# Whole-cell proteome of wild-type mouse embryonic stem cells (1 to 310 of 4973)

Wild-type mouse embryonic stem cells were lysed in RIPA buffer. The total protein was digested and measured by label-free mass spectrometry. These cells served as the reference for Polycomb subunit knockouts.

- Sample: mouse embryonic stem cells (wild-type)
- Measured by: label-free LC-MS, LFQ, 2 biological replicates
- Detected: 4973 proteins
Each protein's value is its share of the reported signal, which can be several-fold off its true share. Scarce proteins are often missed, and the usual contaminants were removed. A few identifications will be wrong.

| Rank | Symbol | Amount (%) |
| --- | --- | --- |
| 1 | Actb | 2.1 |
| 2 | Hsp90ab1 | 1.9 |
| 3 | Hspa8 | 1.5 |
| 4 | Eef1a1 | 1.3 |
| 5 | Gapdh | 1.1 |
| 6 | Eno1 | 1.1 |
| 7 | H4c1 | 0.93 |
| 8 | Pkm | 0.9 |
| 9 | Ncl | 0.83 |
| 10 | Tubb4b/Tubb4a | 0.69 |
| 11 | H2ac20/Hist2h2aa1 | 0.69 |
| 12 | Hspd1 | 0.66 |
| 13 | Hsp90aa1 | 0.65 |
| 14 | Eef2 | 0.65 |
| 15 | Tuba1a | 0.61 |
| 16 | Ppia | 0.59 |
| 17 | Npm1 | 0.56 |
| 18 | Hist1h2bp/H2bc4/H2bc18/… | 0.51 |
| 19 | Ptma | 0.48 |
| 20 | Trim28 | 0.47 |
| 21 | Ywhae | 0.47 |
| 22 | Nasp | 0.45 |
| 23 | Hspa4 | 0.42 |
| 24 | Hspa9 | 0.41 |
| 25 | Lmnb1 | 0.4 |
| 26 | Eif4a1 | 0.39 |
| 27 | Atp5f1b | 0.39 |
| 28 | Rps3 | 0.37 |
| 29 | Cct8 | 0.36 |
| 30 | Hnrnpa2b1 | 0.35 |
| 31 | Rpl4 | 0.34 |
| 32 | Ldha | 0.34 |
| 33 | Prdx1 | 0.34 |
| 34 | Hnrnpu | 0.33 |
| 35 | Eef1g | 0.33 |
| 36 | Rpsa | 0.33 |
| 37 | Actn4 | 0.32 |
| 38 | Aldoa | 0.32 |
| 39 | Flna | 0.32 |
| 40 | H1-2 | 0.3 |
| 41 | Rplp0 | 0.3 |
| 42 | Ddx5 | 0.3 |
| 43 | Nme2 | 0.3 |
| 44 | Hnrnpa3 | 0.3 |
| 45 | Hnrnpk | 0.3 |
| 46 | Stip1 | 0.29 |
| 47 | Rpl7a | 0.28 |
| 48 | Cfl1 | 0.28 |
| 49 | Kpnb1 | 0.27 |
| 50 | Set | 0.27 |
| 51 | Rpl6 | 0.27 |
| 52 | Pgam1 | 0.27 |
| 53 | Myh9 | 0.27 |
| 54 | Atp5f1a | 0.26 |
| 55 | Rack1 | 0.26 |
| 56 | Pgk1 | 0.26 |
| 57 | Hspa5 | 0.26 |
| 58 | Cct3 | 0.26 |
| 59 | Fkbp4 | 0.26 |
| 60 | Cct2 | 0.26 |
| 61 | Vcp | 0.26 |
| 62 | Pcbp1 | 0.25 |
| 63 | Rpl7 | 0.25 |
| 64 | Rps8 | 0.25 |
| 65 | Ran | 0.24 |
| 66 | Impdh2 | 0.23 |
| 67 | Tcp1 | 0.22 |
| 68 | Mybbp1a | 0.22 |
| 69 | Rps3a | 0.22 |
| 70 | Ddx21 | 0.22 |
| 71 | Tkt | 0.22 |
| 72 | Pdia3 | 0.22 |
| 73 | Rpl5 | 0.21 |
| 74 | Rps12 | 0.21 |
| 75 | Eef1d | 0.21 |
| 76 | Hsp90b1 | 0.21 |
| 77 | Rpl23a | 0.21 |
| 78 | Slc25a5 | 0.21 |
| 79 | Serbp1 | 0.21 |
| 80 | Gart | 0.21 |
| 81 | Pcna | 0.21 |
| 82 | Rpl3 | 0.21 |
| 83 | Pa2g4 | 0.2 |
| 84 | Rps18 | 0.2 |
| 85 | Rplp2 | 0.2 |
| 86 | Pabpc1 | 0.2 |
| 87 | Mdh2 | 0.2 |
| 88 | Pfn1 | 0.2 |
| 89 | Rps6 | 0.19 |
| 90 | Flnb | 0.19 |
| 91 | Akap12 | 0.19 |
| 92 | Cct5 | 0.19 |
| 93 | Rps9 | 0.19 |
| 94 | Rpl15 | 0.19 |
| 95 | Uba1 | 0.18 |
| 96 | Ywhaz | 0.18 |
| 97 | Rps2 | 0.18 |
| 98 | Rpl18 | 0.18 |
| 99 | H3c2/H3c1 | 0.18 |
| 100 | Aars1 | 0.18 |
| 101 | Cct4 | 0.18 |
| 102 | Rpl13 | 0.18 |
| 103 | Mthfd1 | 0.18 |
| 104 | Rpl23 | 0.18 |
| 105 | Hnrnpa1 | 0.18 |
| 106 | Cct6a | 0.18 |
| 107 | Ipo5 | 0.18 |
| 108 | Fasn | 0.18 |
| 109 | Eprs1 | 0.17 |
| 110 | Rps13 | 0.17 |
| 111 | Tubb5 | 0.17 |
| 112 | Vdac1 | 0.17 |
| 113 | Rps5 | 0.17 |
| 114 | Rpl12 | 0.17 |
| 115 | Ywhaq | 0.17 |
| 116 | Rps11 | 0.17 |
| 117 | Mcm3 | 0.17 |
| 118 | Sfpq | 0.17 |
| 119 | Rpl10a | 0.16 |
| 120 | H1-5 | 0.16 |
| 121 | Rps27a/Ubb | 0.16 |
| 122 | Rps4x | 0.16 |
| 123 | Cltc | 0.16 |
| 124 | Rps19 | 0.16 |
| 125 | Akr1b1 | 0.16 |
| 126 | Hnrnpc | 0.16 |
| 127 | Cct7 | 0.16 |
| 128 | Ddx39a | 0.16 |
| 129 | Rpl9 | 0.16 |
| 130 | Hnrnpf | 0.16 |
| 131 | Gdi2 | 0.16 |
| 132 | Hk2 | 0.16 |
| 133 | Rpl19 | 0.15 |
| 134 | Dync1h1 | 0.15 |
| 135 | Tpr | 0.15 |
| 136 | Ybx1 | 0.15 |
| 137 | Mcm5 | 0.15 |
| 138 | Hnrnpm | 0.15 |
| 139 | Igf2bp1 | 0.15 |
| 140 | Calr | 0.15 |
| 141 | Dhx9 | 0.15 |
| 142 | Mcm6 | 0.15 |
| 143 | Rpl8 | 0.15 |
| 144 | Rpl11 | 0.14 |
| 145 | Rps20 | 0.14 |
| 146 | Hspb1 | 0.14 |
| 147 | Nudc | 0.14 |
| 148 | Rps14 | 0.14 |
| 149 | Ptbp1 | 0.14 |
| 150 | Ahcy | 0.14 |
| 151 | Top2a | 0.14 |
| 152 | Hspe1 | 0.14 |
| 153 | P4hb | 0.14 |
| 154 | Sptan1 | 0.14 |
| 155 | Msh6 | 0.13 |
| 156 | Eif3a | 0.13 |
| 157 | Phb1 | 0.13 |
| 158 | Hsph1 | 0.13 |
| 159 | Mcm2 | 0.13 |
| 160 | Eif5a | 0.13 |
| 161 | Canx | 0.13 |
| 162 | Parp1 | 0.13 |
| 163 | Rpl13a | 0.13 |
| 164 | Rcc2 | 0.13 |
| 165 | H1-1 | 0.13 |
| 166 | Rpl28 | 0.13 |
| 167 | Tpi1 | 0.12 |
| 168 | Anp32a | 0.12 |
| 169 | Atic | 0.12 |
| 170 | Hnrnpl | 0.12 |
| 171 | Srsf1 | 0.12 |
| 172 | Eif2s3x | 0.12 |
| 173 | Rpl24 | 0.12 |
| 174 | Fubp1 | 0.12 |
| 175 | Got1 | 0.12 |
| 176 | Eef1b | 0.12 |
| 177 | Hmgb2 | 0.12 |
| 178 | Ddx3x/D1Pas1 | 0.12 |
| 179 | Cad | 0.12 |
| 180 | Fus | 0.12 |
| 181 | Phb2 | 0.12 |
| 182 | L1td1 | 0.12 |
| 183 | Cse1l | 0.12 |
| 184 | Rpl26 | 0.12 |
| 185 | Got2 | 0.12 |
| 186 | Pcbp2 | 0.11 |
| 187 | Tpm3 | 0.11 |
| 188 | Paics | 0.11 |
| 189 | Asns | 0.11 |
| 190 | Calm1 | 0.11 |
| 191 | Kars1 | 0.11 |
| 192 | Msh2 | 0.11 |
| 193 | Lap3 | 0.11 |
| 194 | Prmt1 | 0.11 |
| 195 | Hnrnpd | 0.11 |
| 196 | Sptbn1 | 0.11 |
| 197 | Pdia4 | 0.11 |
| 198 | Rpl32 | 0.11 |
| 199 | Cand1 | 0.11 |
| 200 | Hmgb1 | 0.11 |
| 201 | Kpna2 | 0.11 |
| 202 | Rpl27a | 0.11 |
| 203 | Mcm4 | 0.11 |
| 204 | Gars1 | 0.11 |
| 205 | Dstn | 0.1 |
| 206 | Nop56 | 0.1 |
| 207 | Lars1 | 0.1 |
| 208 | Rpl22 | 0.1 |
| 209 | Rps7 | 0.1 |
| 210 | Rpl17 | 0.1 |
| 211 | Ywhah | 0.1 |
| 212 | Tdh | 0.1 |
| 213 | Ppp2r1a | 0.1 |
| 214 | Rps16 | 0.1 |
| 215 | Mcm7 | 0.1 |
| 216 | Ahnak | 0.1 |
| 217 | Adh5 | 0.099 |
| 218 | Cacybp | 0.099 |
| 219 | Eif2s1 | 0.099 |
| 220 | Nedd4 | 0.099 |
| 221 | Prpf8 | 0.098 |
| 222 | Rps27 | 0.098 |
| 223 | Ddb1 | 0.098 |
| 224 | Rps25 | 0.098 |
| 225 | Eif3l | 0.097 |
| 226 | Arhgdia | 0.097 |
| 227 | Ppid | 0.096 |
| 228 | Taldo1 | 0.096 |
| 229 | Shmt2 | 0.095 |
| 230 | Rpl10 | 0.095 |
| 231 | Xpo1 | 0.094 |
| 232 | Prdx2 | 0.094 |
| 233 | Eif4g1 | 0.093 |
| 234 | G3bp1 | 0.093 |
| 235 | Vars1 | 0.093 |
| 236 | Ppa1 | 0.092 |
| 237 | St13 | 0.091 |
| 238 | Prpf19 | 0.091 |
| 239 | Ctnna1 | 0.09 |
| 240 | Psmd2 | 0.089 |
| 241 | Rsl1d1 | 0.089 |
| 242 | Rpl18a | 0.089 |
| 243 | Dars1 | 0.088 |
| 244 | Ckb | 0.088 |
| 245 | Pdia6 | 0.088 |
| 246 | Rpl35a | 0.088 |
| 247 | Sod1 | 0.088 |
| 248 | Nars1 | 0.087 |
| 249 | Tpt1 | 0.087 |
| 250 | Npepps | 0.086 |
| 251 | Rars1 | 0.086 |
| 252 | Rpl31 | 0.086 |
| 253 | Glud1 | 0.085 |
| 254 | Ruvbl2 | 0.085 |
| 255 | Eif3c | 0.085 |
| 256 | Rps15a | 0.085 |
| 257 | Actn1 | 0.084 |
| 258 | Rbmxl1 | 0.084 |
| 259 | Ywhag | 0.083 |
| 260 | Ruvbl1 | 0.083 |
| 261 | Sf3b1 | 0.083 |
| 262 | Rpl30 | 0.083 |
| 263 | Eif2s2 | 0.083 |
| 264 | Matr3 | 0.083 |
| 265 | Tuba1b | 0.083 |
| 266 | Immt | 0.083 |
| 267 | Hnrnpab | 0.082 |
| 268 | Srsf2 | 0.082 |
| 269 | Abce1 | 0.082 |
| 270 | Psat1 | 0.082 |
| 271 | Srrm2 | 0.082 |
| 272 | Naca | 0.081 |
| 273 | Rps17 | 0.08 |
| 274 | Sugt1 | 0.08 |
| 275 | Ranbp1 | 0.08 |
| 276 | Snrnp200 | 0.079 |
| 277 | Kiaa1671 | 0.079 |
| 278 | Tardbp | 0.079 |
| 279 | Nop58 | 0.079 |
| 280 | Acly | 0.079 |
| 281 | Pebp1 | 0.078 |
| 282 | Etf1 | 0.078 |
| 283 | Lrpprc | 0.078 |
| 284 | Atp1a1 | 0.078 |
| 285 | Pdcd11 | 0.078 |
| 286 | Nsun2 | 0.078 |
| 287 | Nono | 0.077 |
| 288 | Tln1 | 0.077 |
| 289 | Rbbp4 | 0.077 |
| 290 | Ssb | 0.077 |
| 291 | Sarnp | 0.077 |
| 292 | Ranbp2 | 0.076 |
| 293 | Fau | 0.076 |
| 294 | Aldh2 | 0.076 |
| 295 | Phgdh | 0.075 |
| 296 | Slc25a3 | 0.075 |
| 297 | Rpl14 | 0.075 |
| 298 | Psmc2 | 0.075 |
| 299 | Heatr1 | 0.075 |
| 300 | Rif1 | 0.074 |
| 301 | Uba2 | 0.074 |
| 302 | Plec | 0.074 |
| 303 | Nap1l1 | 0.074 |
| 304 | Hnrnph1 | 0.073 |
| 305 | Eif3b | 0.073 |
| 306 | Caprin1 | 0.073 |
| 307 | Tars1 | 0.073 |
| 308 | Anp32b | 0.073 |
| 309 | Chd4 | 0.072 |
| 310 | Iars1 | 0.072 |

The most abundant proteins are classic housekeeping proteins: cytoplasmic actin, HSP90 and HSC70 chaperones, elongation factors, and glycolytic enzymes such as GAPDH, enolase, pyruvate kinase and lactate dehydrogenase A. Nuclear proteins are also prominent, including histones, nucleolin and TRIM28, a KRAB-zinc-finger corepressor that is highly expressed in embryonic stem cells.